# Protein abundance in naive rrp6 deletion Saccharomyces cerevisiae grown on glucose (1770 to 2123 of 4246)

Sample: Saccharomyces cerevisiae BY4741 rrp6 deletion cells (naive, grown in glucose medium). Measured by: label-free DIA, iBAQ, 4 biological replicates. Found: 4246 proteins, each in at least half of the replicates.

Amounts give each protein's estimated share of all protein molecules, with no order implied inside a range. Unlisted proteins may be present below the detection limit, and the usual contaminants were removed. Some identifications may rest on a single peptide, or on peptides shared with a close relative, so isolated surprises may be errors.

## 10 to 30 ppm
Aspartate aminotransferase, mitochondrial (AAT1); ARS-binding factor 1 (ABF1); Proteasome assembly chaperone 2 (ADD66); Altered inheritance of mitochondria protein 41, mitochondrial (AIM41); Altered inheritance of mitochondria protein 46, mitochondrial (AIM46); Protein AIR2 (AIR2); Alpha-1,3/1,6-mannosyltransferase ALG2 (ALG2); Dolichyl-phosphate beta-glucosyltransferase (ALG5); Vacuolar aminopeptidase 1 (APE1); AP-1 complex subunit gamma-1 (APL4); AP-3 complex subunit delta (APL5); AP-3 complex subunit beta (APL6); AP-3 complex subunit sigma (APS3); Adenine phosphoribosyltransferase 2 (APT2); Actin-related protein 7 (ARP7); DASH complex subunit ASK1 (ASK1); Iron-sulfur clusters transporter ATM1, mitochondrial (ATM1); Protein ATP11, mitochondrial (ATP11); ATP synthase subunit J, mitochondrial (ATP18); ATP synthase subunit K, mitochondrial (ATP19); Protein BCH1 (BCH1); Bud emergence protein 1 (BEM1); GTPase-activating protein BEM2/IPL2 (BEM2); Protein transport protein BET1 (BET1).
Nicotinate-nucleotide pyrophosphorylase [carboxylating] (BNA6); Kynurenine formamidase (BNA7); Biotin--protein ligase (BPL1); Pre-mRNA-splicing factor CWC26 (BUD13); Binder of USO1 and GRH1 protein 1 (BUG1); Pantothenate kinase CAB1 (CAB1); CCR4-associated factor 16 (CAF16); Protein CBP3, mitochondrial (CBP3); Cytochrome B pre-mRNA-processing protein 6 (CBP6); CCA tRNA nucleotidyltransferase, mitochondrial (CCA1); Cell division control protein 1 (CDC1); Tyrosine-protein phosphatase CDC14 (CDC14); General negative regulator of transcription subunit 1 (CDC39); Protein phosphatase PP2A regulatory subunit B (CDC55); Phosphatidate cytidylyltransferase (CDS1); mRNA-capping enzyme subunit alpha (CEG1); Cytoplasmic export protein 1 (CEX1); EKC/KEOPS complex subunit CGI121 (CGI121); rRNA-processing protein CGR1 (CGR1); Chromo domain-containing protein 1 (CHD1); Phosphatidylethanolamine N-methyltransferase (CHO2); Cytosolic iron-sulfur protein assembly protein 1 (CIA1); Citrate synthase, peroxisomal (CIT2); COX assembly mitochondrial protein 2 (CMC2).
Serine/threonine-protein phosphatase 2B catalytic subunit A2 (CMP2); Conserved oligomeric Golgi complex subunit 7 (COG7); 2-methoxy-6-polyprenyl-1,4-benzoquinol methylase, mitochondrial (COQ5); Atypical kinase COQ8, mitochondrial (COQ8); Cytochrome c oxidase subunit 13, mitochondrial (COX13); Cytochrome c oxidase assembly protein COX18, mitochondrial (COX18); Cholinephosphotransferase 1 (CPT1); Mediator of RNA polymerase II transcription subunit 9 (CSE2); Monopolin complex subunit CSM1 (CSM1); DNA polymerase alpha-binding protein (CTF4); RNA polymerase-associated protein CTR9 (CTR9); CDC48-associated ubiquitin-like/zinc finger protein 1 (CUZ1); DASH complex subunit DAD1 (DAD1); DASH complex subunit DAD3 (DAD3); DASH complex subunit DAM1 (DAM1); Putative uridine kinase DAS2 (DAS2); ATP-dependent RNA helicase DBP7 (DBP7); Deoxycytidylate deaminase (DCD1); Mannan endo-1,6-alpha-mannosidase DCW1 (DCW1); Mannan endo-1,6-alpha-mannosidase DFG5 (DFG5); CTP-dependent diacylglycerol kinase 1 (DGK1); DOA4-independent degradation protein 4 (DID4); Dicarboxylic amino acid permease (DIP5); D-2-hydroxyglutarate--pyruvate transhydrogenase DLD2 (DLD2).
Protein DOS2 (DOS2); D-serine dehydratase (DSD1); Protein transport protein DSL1 (DSL1); Urea amidolyase (DUR1,2); Protein-lysine N-methyltransferase EFM1 (EFM1); Protein EFR3 (EFR3); Small ribosomal subunit protein mS47 (EHD3); Fatty acid elongase 1 (ELO1); Elongator complex protein 4 (ELP4); Elongator complex protein 6 (ELP6); Endoplasmic reticulum membrane protein complex subunit 10 (EMC10); ER membrane protein complex subunit 6 (EMC6); Epsin-5 (ENT5); ER-retained PMA1-suppressing protein 1 (EPS1); C-4 methylsterol oxidase ERG25 (ERG25); ER-localized J domain-containing protein 5 (ERJ5); Protein ERP3 (ERP3); FAD-linked sulfhydryl oxidase ERV2 (ERV2); ATP-dependent RNA helicase FAL1 (FAL1); Very long-chain fatty acid transport protein (FAT1); 5-formyltetrahydrofolate cyclo-ligase (FAU1); Ferulic acid decarboxylase 1 (FDC1); Iron transport multicopper oxidase FET5 (FET5); Pre-mRNA polyadenylation factor FIP1 (FIP1).
Flavin carrier protein 2 (FLC2); Riboflavin kinase (FMN1); DNA replication fork-blocking protein FOB1 (FOB1); Plasma membrane iron permease (FTR1); ATP-dependent helicase FUN30 (FUN30); Mitogen-activated protein kinase FUS3 (FUS3); GPI transamidase component GAA1 (GAA1); ARF guanine-nucleotide exchange factor 2 (GEA2); Serine/threonine-protein kinase GIN4 (GIN4); Glucose N-acetyltransferase 1 (GNT1); Glyoxylate reductase 1 (GOR1); Guanine nucleotide-binding protein alpha-1 subunit (GPA1); Glycogen phosphorylase (GPH1); GPI transamidase component GPI17 (GPI17); Histone acetyltransferase type B catalytic subunit (HAT1); Histone acetyltransferase type B subunit 2 (HAT2); Inner nuclear membrane protein HEH2 (HEH2); E3 ubiquitin-protein ligase HEL2 (HEL2); Uroporphyrinogen decarboxylase (HEM12); Fatty aldehyde dehydrogenase HFD1 (HFD1); HAT1-interacting factor 1 (HIF1); Protein HLJ1 (HLJ1); Class E vacuolar protein-sorting machinery protein HSE1 (HSE1); Ubiquitin-like modifier HUB1 (HUB1).
Large ribosomal subunit protein bL19m (IMG1); Importin subunit beta-2 (KAP104); Kelch repeat-containing protein 1 (KEL1); Probable mannosyltransferase KTR4 (KTR4); Ceramide synthase LAC1 (LAC1); Proline-rich protein LAS17 (LAS17); Dihydrosphingosine 1-phosphate phosphatase LCB3 (LCB3); Sphingoid long chain base kinase 4 (LCB4); U2 small nuclear ribonucleoprotein A' (LEA1); RNA polymerase-associated protein LEO1 (LEO1); Lipoyl synthase, mitochondrial (LIP5); LAS seventeen-binding protein 5 (LSB5); Mitotic spindle checkpoint component MAD2 (MAD2); DNA replication licensing factor MCM2 (MCM2); ATP-dependent clpX-like chaperone, mitochondrial (MCX1); DnaJ homolog 1, mitochondrial (MDJ1); N-terminal acetyltransferase B complex subunit MDM20 (MDM20); Mediator of RNA polymerase II transcription subunit 11 (MED11); Mediator of RNA polymerase II transcription subunit 8 (MED8); Sulfite reductase [NADPH] flavoprotein component (MET10); Methylenetetrahydrofolate reductase 2 (MET13); Sulfate adenylyltransferase (MET3); THO complex subunit MFT1 (MFT1); Aspartic proteinase MKC7 (MKC7).
Endoplasmic reticulum mannosyl-oligosaccharide 1,2-alpha-mannosidase (MNS1); Mitochondrial peculiar membrane protein 1 (MPM1); M-phase phosphoprotein 6 homolog (MPP6); Large ribosomal subunit protein uL1m (MRPL1); Large ribosomal subunit protein mL44 (MRPL3); Large ribosomal subunit protein mL54 (MRPL37); Small ribosomal subunit protein mS45 (MRPS35); Mitochondrial RNA-splicing protein MRS4 (MRS4); DNA mismatch repair protein MSH2 (MSH2); Protein MSO1 (MSO1); Protein MSS51, mitochondrial (MSS51); Exosome complex component MTR3 (MTR3); H/ACA ribonucleoprotein complex non-core subunit NAF1 (NAF1); N-terminal acetyltransferase B complex catalytic subunit NAT3 (NAT3); Protein NBA1 (NBA1); Cytosolic Fe-S cluster assembly factor NBP35 (NBP35); RNA exonuclease NGL2 (NGL2); Nonsense-mediated mRNA decay protein 5 (NMD5); Nucleolar complex-associated protein 3 (NOC3); Putative RNA-binding protein involved in heterochromatin assembly (NRP1); Protein NSG1 (NSG1); Nucleoporin NUP145 (NUP145); Nucleoporin NUP192 (NUP192); Nucleoporin NUP84 (NUP84).
Dehydrodolichyl diphosphate synthase complex subunit NUS1 (NUS1); Nucleus-vacuole junction protein 2 (NVJ2); Mitochondrial outer membrane protein OM45 (OM45); Protein OPI10 (OPI10); Oligopeptide transporter 1 (OPT1); Protein ORM2 (ORM2); Dolichyl-diphosphooligosaccharide--protein glycosyltransferase subunit OST5 (OST5); Ubiquitin thioesterase OTU1 (OTU1); MAP kinase kinase PBS2 (PBS2); Probable tubulin--tyrosine ligase PBY1 (PBY1); NuA3 HAT complex component PDP3 (PDP3); Phosphatidylinositol transfer protein PDR17 (PDR17); Vacuolar protein sorting/targeting protein VPS10 (PEP1); Peroxisomal membrane protein import receptor PEX19 (PEX19); Peroxisomal membrane protein PEX30 (PEX30); Phosphate system positive regulatory protein PHO4 (PHO4); Phosphate system positive regulatory protein PHO81 (PHO81); Cyclin-dependent protein kinase PHO85 (PHO85); Protein interacting with Hsp90 1 (PIH1); DNA polymerase alpha subunit B (POL12); rDNA transcriptional regulator POL5 (POL5); Ribonucleases P/MRP protein subunit POP6 (POP6); Non-selective voltage-gated ion channel 2 (POR2); Serine/threonine-protein phosphatase PP2A-1 catalytic subunit (PPH21).
Endopolyphosphatase (PPN1); DNA primase small subunit (PRI1); U1 small nuclear ribonucleoprotein component PRP42 (PRP42); Cell wall mannoprotein PST1 (PST1); Protein phosphatase 2C homolog 7, mitochondrial (PTC7); Protein PTI1 (PTI1); Membrane protein PTM1 (PTM1); Peptide transporter PTR2 (PTR2); Periodic tryptophan protein 2 (PWP2); Cytochrome b-c1 complex subunit 6, mitochondrial (QCR6); Flap endonuclease 1 (RAD27); Protein farnesyltransferase/geranylgeranyltransferase type-1 subunit alpha (RAM2); 25S rRNA (cytosine(2278)-C(5))-methyltransferase (RCM1); Resistance to glucose repression protein 1 (REG1); Partitioning protein REP1 (REP1); Replication factor C subunit 5 (RFC5); Ribosome assembly protein 1 (RIA1); GTP cyclohydrolase-2 (RIB1); Serine/threonine-protein kinase RIO1 (RIO1); Cytochrome b-c1 complex subunit Rieske, mitochondrial (RIP1); Ribosomal lysine N-methyltransferase 4 (RKM4); Ribonuclease H2 subunit B (RNH202); RNA exonuclease 1 (RNH70); DNA-directed RNA polymerase III subunit RPC6 (RPC34).
Ribonuclease P/MRP protein subunit RPP1 (RPP1); Serine/threonine-protein phosphatase 2A activator 2 (RRD2); Ribosomal RNA-processing protein 7 (RRP7); Regulator of rDNA transcription protein 14 (RRT14); Chromatin structure-remodeling complex subunit RSC2 (RSC2); Chromatin structure-remodeling complex subunit RSC4 (RSC4); Chromatin structure-remodeling complex protein RSC58 (RSC58); Small ribosomal subunit protein uS10m (RSM10); Small ribosomal subunit protein mS42 (RSM26); Small ribosomal subunit protein uS7m (RSM7); Uncharacterized protein RSN1 (RSN1); Serine/threonine-protein phosphatase 2A 56 kDa regulatory subunit delta isoform (RTS1); Pre-mRNA-splicing factor SAD1 (SAD1); Protein SAN1 (SAN1); SIT4-associating protein SAP155 (SAP155); Ceramide very long chain fatty acid hydroxylase SCS7 (SCS7); Protein SDS24 (SDS24); Transcriptional regulatory protein SDS3 (SDS3); Suppressor of disruption of TFIIS (SDT1); Protein transport protein SEC1 (SEC1); Signal peptidase complex catalytic subunit SEC11 (SEC11); Guanine nucleotide-exchange factor SEC12 (SEC12); SAGA complex subunit SGF29 (SGF29); Protein SGM1 (SGM1).
SWI5-dependent HO expression protein 2 (SHE2); Nucleotide exchange factor SIL1 (SIL1); Transcriptional regulatory protein SIN3 (SIN3); Superkiller protein 3 (SKI3); Kinetochore protein SLK19 (SLK19); Small nuclear ribonucleoprotein-associated protein B (SMB1); Small nuclear ribonucleoprotein Sm D1 (SMD1); Small nuclear ribonucleoprotein F (SMX3); Protein SNA2 (SNA2); Protein SOP4 (SOP4); Protein SPA2 (SPA2); 27S pre-rRNA (guanosine(2922)-2'-O)-methyltransferase (SPB1); SAGA complex subunit SPT8 (SPT8); Protein SRN2 (SRN2); L-threo-3-hydroxyaspartate ammonia-lyase (SRY1); ERAD-associated E3 ubiquitin-protein ligase DOA10 (SSM4); Iron-sulfur cluster biogenesis chaperone, mitochondrial (SSQ1); Protein SST2 (SST2); Serine/threonine-protein kinase STE20 (STE20); ATPase-stabilizing factor 15 kDa protein (STF2); Suppressor protein STP22 of temperature-sensitive alpha-factor receptor and arginine permease (STP22); Protein STU2 (STU2); Invertase 2 (SUC2); Styryl dye vacuolar localization protein 3 (SVL3).
Protein SVP26 (SVP26); Auxilin-like clathrin uncoating factor SWA2 (SWA2); COMPASS component SWD2 (SWD2); SWI/SNF complex subunit SWI3 (SWI3); Importin beta SMX1 (SXM1); Synchronized import protein 1 (SYO1); Valine/tyrosine/tryptophan amino-acid permease 1 (TAT1); Serine/threonine-protein kinase TDA1 (TDA1); Putative oxidoreductase TDA3 (TDA3); RNA polymerase II transcription factor B subunit 3 (TFB3); Thiamine pyrophosphokinase (THI80); Mitochondrial import inner membrane translocase subunit TIM12 (TIM12); Mitochondrial import inner membrane translocase subunit TIM17 (TIM17); t-SNARE affecting a late Golgi compartment protein 2 (TLG2); Translation machinery-associated protein 17 (TMA17); Protein TMA23 (TMA23); AN1-type zinc finger protein TMC1 (TMC1); Transcription initiation factor IIA large subunit (TOA1); Transcription initiation factor IIA subunit 2 (TOA2); Transcriptional regulatory protein TOD6 (TOD6); Mitochondrial import receptor subunit TOM5 (TOM5); Protein TOM71 (TOM71); DNA topoisomerase 1 (TOP1); Uncharacterized membrane protein TOS7 (TOS7).
cAMP-dependent protein kinase type 3 (TPK3); tRNA 2'-phosphotransferase (TPT1); tRNA ligase (TRL1); tRNA (uracil(54)-C(5))-methyltransferase (TRM2); tRNA (guanine(37)-N(1))-methyltransferase (TRM5); N-(5'-phosphoribosyl)anthranilate isomerase (TRP1); 3-ketodihydrosphingosine reductase TSC10 (TSC10); 18S rRNA aminocarboxypropyltransferase (TSR3); Golgi apparatus membrane protein TVP18 (TVP18); Golgi apparatus membrane protein TVP23 (TVP23); Transposon Ty1-ML1 Gag polyprotein (TY1A-ML1); Prephenate dehydrogenase [NADP(+)] (TYR1); Ubiquitin carboxyl-terminal hydrolase 14 (UBP14); E3 ubiquitin-protein ligase UBR1 (UBR1); E4 ubiquitin-protein ligase UFD2 (UFD2); Succinate-semialdehyde dehydrogenase [NADP(+)] (UGA2); Nucleolar pre-ribosomal-associated protein 1 (URB1); U3 small nucleolar RNA-associated protein 20 (UTP20); U3 small nucleolar RNA-associated protein 6 (UTP6); Vacuolar morphogenesis protein 7 (VAM7); Mannan polymerase I complex VAN1 subunit (VAN1); Vacuolar import and degradation protein 27 (VID27); V-type proton ATPase subunit c' (VMA11); Vacuolar ATPase assembly protein VMA22 (VMA22).
V0 assembly protein 1 (VOA1); Vacuolar protein-sorting-associated protein 24 (VPS24); Vacuolar protein sorting-associated protein 27 (VPS27); Vacuolar protein sorting-associated protein 5 (VPS5); Vacuolar protein-sorting-associated protein 60 (VPS60); RNA-binding protein VTS1 (VTS1); Growth regulation protein (WHI2); Protein WHI4 (WHI4); Transcriptional modulator WTM2 (WTM2); AP-1-like transcription factor YAP1 (YAP1); Uncharacterized protein YBR053C (YBR053C); 5'-deoxynucleotidase YBR242W (YBR242W); Uncharacterized membrane protein YCR061W (YCR061W); Uncharacterized protein YDL144C (YDL144C); Uncharacterized protein YDR391C (YDR391C); Uncharacterized protein YGR111W (YGR111W); Uncharacterized protein YGR117C (YGR117C); Uncharacterized protein YHR138C (YHR138C); Protein YIP4 (YIP4); Uncharacterized protein YJL049W (YJL049W); Uncharacterized protein YJL133C-A (YJL133C-A); Putative acetyltransferase YJL218W (YJL218W); Uncharacterized protein YJR142W (YJR142W); Uncharacterized protein YKL063C (YKL063C).
CRAL-TRIO domain-containing protein YKL091C (YKL091C); ATP-dependent DNA helicase II subunit 2 (YKU80); LETM1 domain-containing protein YLH47, mitochondrial (YLH47); Putative glutamine amidotransferase YLR126C (YLR126C); Uncharacterized protein YLR287C (YLR287C); Uncharacterized protein YMR209C (YMR209C); Uncharacterized WD repeat-containing protein YNL035C (YNL035C); Uncharacterized membrane protein YNL320W (YNL320W); Uncharacterized protein YNR034W-A (YNR034W-A); Oligomycin resistance ATP-dependent permease YOR1 (YOR1); Protein transport protein YOS1 (YOS1); Serine/threonine-protein kinase YPK2/YKR2 (YPK2); Uncharacterized TLC domain-containing protein YPR114W (YPR114W); Putative pyridoxal reductase (YPR127W); GTP-binding protein YPT10 (YPT10); Mitochondrial protein import protein ZIM17 (ZIM17); Zinc-regulated GTPase metalloprotein activator 1 (ZNG1); Probable quinone oxidoreductase (ZTA1).